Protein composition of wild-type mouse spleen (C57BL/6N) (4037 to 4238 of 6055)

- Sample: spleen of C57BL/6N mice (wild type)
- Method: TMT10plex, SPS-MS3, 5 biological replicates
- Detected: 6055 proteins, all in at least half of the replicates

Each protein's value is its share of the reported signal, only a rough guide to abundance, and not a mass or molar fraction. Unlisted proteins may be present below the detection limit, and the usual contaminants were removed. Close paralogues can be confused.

4037. Cnst (Consortin) [Q8CBC4]; 19 ppm
4038. Secisbp2 (Selenocysteine insertion sequence-binding protein 2) [Q3U1C4]; 19 ppm
4039. Apoc2 (Apolipoprotein C-II) [Q05020]; 19 ppm
4040. Gale (UDP-glucose 4-epimerase) [Q8R059]; 19 ppm
4041. Naa30 (N-alpha-acetyltransferase 30) [Q8CES0]; 19 ppm
4042. Sec11a (Signal peptidase complex catalytic subunit SEC11A) [Q9R0P6]; 19 ppm
4043. Tomm40 (Mitochondrial import receptor subunit TOM40 homolog) [Q9QYA2]; 19 ppm
4044. Cpa3 (Mast cell carboxypeptidase A) [P15089]; 19 ppm
4045. Man2a1 (Alpha-mannosidase 2) [P27046]; 19 ppm
4046. Ddx55 (ATP-dependent RNA helicase DDX55) [Q6ZPL9]; 19 ppm
4047. Dhx58 (ATP-dependent RNA helicase DHX58) [Q99J87]; 19 ppm
4048. Uhrf2 (E3 ubiquitin-protein ligase UHRF2) [Q7TMI3]; 19 ppm
4049. Smarcad1 (SWI/SNF-related matrix-associated actin-dependent regulator of chromatin subfamily A containing DEAD/H box 1) [Q04692]; 19 ppm
4050. Natd1 (Protein NATD1) [Q9DBW3]; 19 ppm
4051. Nsun5 (28S rRNA (cytosine-C(5))-methyltransferase) [Q8K4F6]; 19 ppm
4052. Hdac5 (Histone deacetylase 5) [Q9Z2V6]; 19 ppm
4053. Arap2 (Arf-GAP with Rho-GAP domain, ANK repeat and PH domain-containing protein 2) [Q8BZ05]; 19 ppm
4054. Fkbp11 (Peptidyl-prolyl cis-trans isomerase FKBP11) [Q9D1M7]; 19 ppm
4055. Map2 (Microtubule-associated protein 2) [P20357]; 19 ppm
4056. Elp3 (Elongator complex protein 3) [Q9CZX0]; 19 ppm
4057. Lama3 (Laminin subunit alpha-3) [Q61789]; 19 ppm
4058. Nusap1 (Nucleolar and spindle-associated protein 1) [Q9ERH4]; 19 ppm
4059. Tlr9 (Toll-like receptor 9) [Q9EQU3]; 19 ppm
4060. Pag1 (Phosphoprotein associated with glycosphingolipid-enriched microdomains 1) [Q3U1F9]; 19 ppm
4061. Jmy (Junction-mediating and -regulatory protein) [Q9QXM1]; 19 ppm
4062. Zmym4 (Zinc finger MYM-type protein 4) [A2A791]; 19 ppm
4063. Pdcl3 (Phosducin-like protein 3) [Q8BVF2]; 19 ppm
4064. Cks1b (Cyclin-dependent kinases regulatory subunit 1) [P61025]; 19 ppm
4065. Endog (Endonuclease G, mitochondrial) [O08600]; 19 ppm
4066. Riok1 (Serine/threonine-protein kinase RIO1) [Q922Q2]; 19 ppm
4067. Cdc34 (Ubiquitin-conjugating enzyme E2 R1) [Q8CFI2]; 19 ppm
4068. Commd4 (COMM domain-containing protein 4) [Q9CQ02]; 19 ppm
4069. Serf2 (Small EDRK-rich factor 2) [P84102]; 19 ppm
4070. Lck (Proto-oncogene tyrosine-protein kinase LCK) [P06240]; 19 ppm
4071. Tnpo1 (Transportin-1) [Q8BFY9]; 18 ppm
4072. Dlgap4 (Disks large-associated protein 4) [B1AZP2]; 18 ppm
4073. Edc3 (Enhancer of mRNA-decapping protein 3) [Q8K2D3]; 18 ppm
4074. Uba52/Ubb/Ubc (Ubiquitin-ribosomal protein eL40 fusion protein) [P62984]; 18 ppm
4075. Slc7a6os (Probable RNA polymerase II nuclear localization protein SLC7A6OS) [Q7TPE5]; 18 ppm
4076. Poglut1 (Protein O-glucosyltransferase 1) [Q8BYB9]; 18 ppm
4077. Hvcn1 (Voltage-gated hydrogen channel 1) [Q3U2S8]; 18 ppm
4078. Trmt1 (tRNA (guanine(26)-N(2))-dimethyltransferase) [Q3TX08]; 18 ppm
4079. Arhgap21 (Rho GTPase-activating protein 21) [Q6DFV3]; 18 ppm
4080. Snrpg (Small nuclear ribonucleoprotein G) [P62309]; 18 ppm
4081. Serpina3n (Serine protease inhibitor A3N) [Q91WP6]; 18 ppm
4082. Sp2 (Transcription factor Sp2) [Q9D2H6]; 18 ppm
4083. Wdr18 (WD repeat-containing protein 18) [Q4VBE8]; 18 ppm
4084. Tsc2 (Tuberin) [Q61037]; 18 ppm
4085. Mettl16 (RNA N(6)-adenosine-methyltransferase METTL16) [Q9CQG2]; 18 ppm
4086. Cxxc1 (CXXC-type zinc finger protein 1) [Q9CWW7]; 18 ppm
4087. Gimap1 (GTPase IMAP family member 1) [P70224]; 18 ppm
4088. Pdcd2 (Programmed cell death protein 2) [P46718]; 18 ppm
4089. Enpp1 (Ectonucleotide pyrophosphatase/phosphodiesterase family member 1) [P06802]; 18 ppm
4090. Rabggtb (Geranylgeranyl transferase type-2 subunit beta) [P53612]; 18 ppm
4091. Bcl11a (BCL11 transcription factor A) [Q9QYE3]; 18 ppm
4092. Cadm1 (Cell adhesion molecule 1) [Q8R5M8]; 18 ppm
4093. Thoc3 (THO complex subunit 3) [Q8VE80]; 18 ppm
4094. Ccdc174 (Coiled-coil domain-containing protein 174) [Q3U155]; 18 ppm
4095. Tbc1d10a (TBC1 domain family member 10A) [P58802]; 18 ppm
4096. Gse1 (Genetic suppressor element 1) [Q3U3C9]; 18 ppm
4097. Nsd2 (Histone-lysine N-methyltransferase NSD2) [Q8BVE8]; 18 ppm
4098. Selenos (Selenoprotein S) [Q9BCZ4]; 18 ppm
4099. Prkaca (cAMP-dependent protein kinase catalytic subunit alpha) [P05132]; 18 ppm
4100. H1f10 (H1 histone family, member X) [Q80ZM5]; 18 ppm
4101. Hirip3 (HIRA-interacting protein 3) [Q8BLH7]; 18 ppm
4102. Abcf3 (ATP-binding cassette sub-family F member 3) [Q8K268]; 18 ppm
4103. Dcaf11 (DDB1- and CUL4-associated factor 11) [Q91VU6]; 18 ppm
4104. Cpn2 (Carboxypeptidase N subunit 2) [Q9DBB9]; 18 ppm
4105. Irf4 (Interferon regulatory factor 4) [Q64287]; 18 ppm
4106. Rfx1 (MHC class II regulatory factor RFX1) [P48377]; 18 ppm
4107. Pcp4l1 (Purkinje cell protein 4-like protein 1) [Q6W8Q3]; 18 ppm
4108. Wars2 (Tryptophan--tRNA ligase, mitochondrial) [Q9CYK1]; 18 ppm
4109. Cdc37l1 (Hsp90 co-chaperone Cdc37-like 1) [Q9CZP7]; 18 ppm
4110. Ubxn2b (UBX domain-containing protein 2B) [Q0KL01]; 18 ppm
4111. Prkab2 (5'-AMP-activated protein kinase subunit beta-2) [Q6PAM0]; 18 ppm
4112. Mrpl48 (Large ribosomal subunit protein mL48) [Q8JZS9]; 18 ppm
4113. Znf281 (Zinc finger protein 281) [Q99LI5]; 18 ppm
4114. Trappc4 (Trafficking protein particle complex subunit 4) [Q9ES56]; 18 ppm
4115. Nt5dc1 (5'-nucleotidase domain-containing protein 1) [Q8C5P5]; 18 ppm
4116. Ssh3 (Protein phosphatase Slingshot homolog 3) [Q8K330]; 18 ppm
4117. Zfc3h1 (Zinc finger, C3H1-type containing) [B2RT41]; 18 ppm
4118. Zbtb1 (Zinc finger and BTB domain-containing protein 1) [Q91VL9]; 18 ppm
4119. Mapk7 (Mitogen-activated protein kinase 7) [Q9WVS8]; 18 ppm
4120. Mettl14 (N(6)-adenosine-methyltransferase non-catalytic subunit METTL14) [Q3UIK4]; 18 ppm
4121. Zfand6 (AN1-type zinc finger protein 6) [Q9DCH6]; 18 ppm
4122. Rabepk (Rab9 effector protein with kelch motifs) [Q8VCH5]; 18 ppm
4123. Maz (Myc-associated zinc finger protein) [P56671]; 18 ppm
4124. Phf20l1 (PHD finger protein 20-like protein 1) [Q8CCJ9]; 18 ppm
4125. Nfkbib (NF-kappa-B inhibitor beta) [Q60778]; 18 ppm
4126. Tcf3 (Transcription factor E2-alpha) [P15806]; 18 ppm
4127. Aga (N(4)-(beta-N-acetylglucosaminyl)-L-asparaginase) [Q64191]; 18 ppm
4128. Unc119 (Protein unc-119 homolog A) [Q9Z2R6]; 18 ppm
4129. Tamm41 (Phosphatidate cytidylyltransferase, mitochondrial) [Q3TUH1]; 18 ppm
4130. Fut8 (Alpha-(1,6)-fucosyltransferase) [Q9WTS2]; 18 ppm
4131. Scamp2 (Secretory carrier-associated membrane protein 2) [Q9ERN0]; 18 ppm
4132. Snrk (SNF-related serine/threonine-protein kinase) [Q8VDU5]; 18 ppm
4133. Hopx (Homeodomain-only protein) [Q8R1H0]; 18 ppm
4134. Cd72 (B-cell differentiation antigen CD72) [P21855]; 18 ppm
4135. Serpinb2 (Plasminogen activator inhibitor 2, macrophage) [P12388]; 18 ppm
4136. Lgalsl (Galectin-related protein) [Q8VED9]; 18 ppm
4137. Sap30 (Histone deacetylase complex subunit SAP30) [O88574]; 18 ppm
4138. Slc38a10 (Solute carrier family 38 member 10) [Q5I012]; 18 ppm
4139. Proc (Vitamin K-dependent protein C) [P33587]; 18 ppm
4140. Phf10 (PHD finger protein 10) [Q9D8M7]; 18 ppm
4141. Spn (Leukosialin) [P15702]; 18 ppm
4142. Trim12c (Tripartite motif-containing 12C) [D3Z3L3]; 18 ppm
4143. Cpeb4 (Cytoplasmic polyadenylation element-binding protein 4) [Q7TN98]; 18 ppm
4144. Hspbap1 (HSPB1-associated protein 1) [Q8BK58]; 18 ppm
4145. Atm (Serine-protein kinase ATM) [Q62388]; 18 ppm
4146. Cep152 (Centrosomal protein of 152 kDa) [A2AUM9]; 18 ppm
4147. Cfhr4 (Complement factor H-related 4) [E9PUM5]; 18 ppm
4148. Gins4 (DNA replication complex GINS protein SLD5) [Q99LZ3]; 17 ppm
4149. Ctu2 (Cytoplasmic tRNA 2-thiolation protein 2) [Q3U308]; 17 ppm
4150. Ino80 (Chromatin-remodeling ATPase INO80) [Q6ZPV2]; 17 ppm
4151. Cnot4 (CCR4-NOT transcription complex subunit 4) [Q8BT14]; 17 ppm
4152. Gstm5 (Glutathione S-transferase Mu 5) [P48774]; 17 ppm
4153. Fam168b (Myelin-associated neurite-outgrowth inhibitor) [Q80XQ8]; 17 ppm
4154. Ddx51 (ATP-dependent RNA helicase DDX51) [Q6P9R1]; 17 ppm
4155. Med4 (Mediator of RNA polymerase II transcription subunit 4) [Q9CQA5]; 17 ppm
4156. Alox15 (Polyunsaturated fatty acid lipoxygenase ALOX15) [P39654]; 17 ppm
4157. Pde2a (cGMP-dependent 3',5'-cyclic phosphodiesterase) [Q922S4]; 17 ppm
4158. Ccl21a/Ccl21c/Ccl21b (C-C motif chemokine 21a) [P84444]; 17 ppm
4159. Gemin5 (Gem-associated protein 5) [Q8BX17]; 17 ppm
4160. Mib1 (E3 ubiquitin-protein ligase MIB1) [Q80SY4]; 17 ppm
4161. Tsc1 (Hamartin) [Q9EP53]; 17 ppm
4162. Hmg20b (SWI/SNF-related matrix-associated actin-dependent regulator of chromatin subfamily E member 1-related) [Q9Z104]; 17 ppm
4163. Tarbp2 (RISC-loading complex subunit TARBP2) [P97473]; 17 ppm
4164. Heca (Hdc homolog, cell cycle regulator) [Q3V1N5]; 17 ppm
4165. Rpap1 (RNA polymerase II-associated protein 1) [Q80TE0]; 17 ppm
4166. Exoc3 (Exocyst complex component 3) [Q6KAR6]; 17 ppm
4167. Ddx50 (ATP-dependent RNA helicase DDX50) [Q99MJ9]; 17 ppm
4168. Hps5 (BLOC-2 complex member HPS5) [P59438]; 17 ppm
4169. Ap2s1 (AP-2 complex subunit sigma) [P62743]; 17 ppm
4170. Phactr2 (Phosphatase and actin regulator) [F7D4H5]; 17 ppm
4171. Mindy2 (Ubiquitin carboxyl-terminal hydrolase MINDY-2) [Q6PDI6]; 17 ppm
4172. Mrfap1 (MORF4 family-associated protein 1) [Q9CQL7]; 17 ppm
4173. Vps8 (Vacuolar protein sorting-associated protein 8 homolog) [Q0P5W1]; 17 ppm
4174. Tor1b (Torsin-1B) [Q9ER41]; 17 ppm
4175. Slc35e1 (Solute carrier family 35 member E1) [Q8CD26]; 17 ppm
4176. Kif21b (Kinesin-like protein KIF21B) [Q9QXL1]; 17 ppm
4177. Znf598 (E3 ubiquitin-protein ligase ZNF598) [Q80YR4]; 17 ppm
4178. Slfn14 (Protein SLFN14) [V9GXG1]; 17 ppm
4179. Ranbp9 (Ran-binding protein 9) [P69566]; 17 ppm
4180. Commd10 (COMM domain-containing protein 10) [Q8JZY2]; 17 ppm
4181. Serpina10 (Protein Z-dependent protease inhibitor) [Q8R121]; 17 ppm
4182. Clec3b (Tetranectin) [P43025]; 17 ppm
4183. Lamtor2 (Ragulator complex protein LAMTOR2) [Q9JHS3]; 17 ppm
4184. Vars2 (Valine--tRNA ligase, mitochondrial) [Q3U2A8]; 17 ppm
4185. Ss18 (Protein SSXT) [Q62280]; 17 ppm
4186. Ptk2 (Focal adhesion kinase 1) [P34152]; 17 ppm
4187. Nubp1 (Cytosolic Fe-S cluster assembly factor NUBP1) [Q9R060]; 17 ppm
4188. Rap1gap2 (Rap1 GTPase-activating protein 2) [Q5SVL6]; 17 ppm
4189. Clasrp (CLK4-associating serine/arginine rich protein) [Q8CFC7]; 17 ppm
4190. Rasa2 (Ras GTPase-activating protein 2) [P58069]; 17 ppm
4191. Brox (BRO1 domain-containing protein BROX) [Q8K2Q7]; 17 ppm
4192. Cmc1 (COX assembly mitochondrial protein homolog) [Q9CPZ8]; 17 ppm
4193. Mrpl10 (Large ribosomal subunit protein uL10m) [Q3TBW2]; 17 ppm
4194. Vps18 (Vacuolar protein sorting-associated protein 18 homolog) [Q8R307]; 17 ppm
4195. Prr12 (Proline-rich protein 12) [E9PYL2]; 17 ppm
4196. Pih1d1 (PIH1 domain-containing protein 1) [Q9CQJ2]; 17 ppm
4197. Nfyb (Nuclear transcription factor Y subunit beta) [P63139]; 17 ppm
4198. Kifbp (KIF-binding protein) [Q6ZPU9]; 17 ppm
4199. Thumpd2 (U6 snRNA (guanine-N(2))-methyltransferase THUMPD2) [Q9CZB3]; 17 ppm
4200. Retreg3 (Reticulophagy regulator 3) [Q9CQV4]; 17 ppm
4201. Znhit6 (Box C/D snoRNA protein 1) [Q3UFB2]; 17 ppm
4202. Heatr3 (HEAT repeat-containing protein 3) [Q8BQM4]; 17 ppm
4203. Cep131 (Centrosomal protein of 131 kDa) [Q62036]; 17 ppm
4204. Rab13 (Ras-related protein Rab-13) [Q9DD03]; 17 ppm
4205. Tsen34 (tRNA-splicing endonuclease subunit Sen34) [Q8BMZ5]; 17 ppm
4206. Pbx2 (Pre-B-cell leukemia transcription factor 2) [O35984]; 17 ppm
4207. Sirt7 (NAD-dependent protein deacetylase sirtuin-7) [Q8BKJ9]; 17 ppm
4208. Rpusd2 (Pseudouridylate synthase RPUSD2) [Q149F1]; 17 ppm
4209. Srpk2 (SRSF protein kinase 2) [O54781]; 17 ppm
4210. Ripk2 (Receptor-interacting serine/threonine-protein kinase 2) [P58801]; 17 ppm
4211. Ighv1-82 (Immunoglobulin heavy variable 1-82) [A0A0B4J1J7]; 17 ppm
4212. Tomm20 (Mitochondrial import receptor subunit TOM20 homolog) [Q9DCC8]; 17 ppm
4213. Atg16l1 (Autophagy-related protein 16-1) [Q8C0J2]; 17 ppm
4214. Btf3l4 (Transcription factor BTF3 homolog 4) [Q9CQH7]; 17 ppm
4215. Nubp2 (Cytosolic Fe-S cluster assembly factor NUBP2) [Q9R061]; 17 ppm
4216. Nsrp1 (Nuclear speckle splicing regulatory protein 1) [Q5NCR9]; 17 ppm
4217. Ighg3 (Ig gamma-3 chain C region) [P03987]; 17 ppm
4218. Parvb (Beta-parvin) [Q9ES46]; 17 ppm
4219. Mapk9 (Mitogen-activated protein kinase 9) [Q9WTU6]; 17 ppm
4220. Phax (Phosphorylated adapter RNA export protein) [Q9JJT9]; 17 ppm
4221. Otud5 (OTU domain-containing protein 5) [Q3U2S4]; 17 ppm
4222. Dnph1 (5-hydroxymethyl-dUMP N-hydrolase) [Q80VJ3]; 17 ppm
4223. Trim24 (Transcription intermediary factor 1-alpha) [Q64127]; 17 ppm
4224. Herc1 (HECT-type E3 ubiquitin transferase) [E9PZP8]; 17 ppm
4225. Usp3 (Ubiquitin carboxyl-terminal hydrolase 3) [Q91W36]; 17 ppm
4226. Rxrb (Retinoic acid receptor RXR-beta) [P28704]; 17 ppm
4227. Praf2 (PRA1 family protein 2) [Q9JIG8]; 17 ppm
4228. Polr3a (DNA-directed RNA polymerase) [Q7TSI4]; 17 ppm
4229. Sap30l (Histone deacetylase complex subunit SAP30L) [Q5SQF8]; 17 ppm
4230. Vps16 (Vacuolar protein sorting-associated protein 16 homolog) [Q920Q4]; 17 ppm
4231. Plcl1 (Inactive phospholipase C-like protein 1) [Q3USB7]; 17 ppm
4232. Engase (Cytosolic endo-beta-N-acetylglucosaminidase) [Q8BX80]; 17 ppm
4233. Tbce (Tubulin-specific chaperone E) [Q8CIV8]; 17 ppm
4234. Zfp384 (Zinc finger protein 384) [D3YX49]; 17 ppm
4235. Cip2a (Protein CIP2A) [Q8BWY9]; 17 ppm
4236. Mrpl42 (Large ribosomal subunit protein mL42) [Q9CPV3]; 17 ppm
4237. Psmb5 (Proteasome subunit beta type-5) [O55234]; 17 ppm
4238. Nelfb (Negative elongation factor B) [Q8C4Y3]; 17 ppm